## alanine transaminase (LOC123188854), Triticum aestivum

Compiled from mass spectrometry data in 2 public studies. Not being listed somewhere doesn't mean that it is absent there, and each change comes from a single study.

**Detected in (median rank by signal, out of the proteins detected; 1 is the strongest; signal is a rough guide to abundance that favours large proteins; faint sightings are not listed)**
* wheat flour: #260 of 1900 (1 study)
* root: #1000 of 6100 (1 study)
* sourdough (microbial community with Triticum aestivum): #890 of 2500 (1 study)